# scrR (Sucrose operon repressor) in Staphylococcus aureus

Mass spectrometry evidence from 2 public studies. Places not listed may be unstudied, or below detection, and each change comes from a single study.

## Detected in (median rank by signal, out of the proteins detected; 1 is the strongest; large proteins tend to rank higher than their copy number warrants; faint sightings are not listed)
* cultured cells	rank 1300 of 1900 (1 study)

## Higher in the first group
* cells of Staphylococcus aureus USA300 LAC grown in TSB | 6 h vs 3 h of growth | 1.5-fold (n=4)
* cells of Staphylococcus aureus USA300 LAC grown in TSB | 16 h vs 3 h of growth | 1.6-fold (n=4)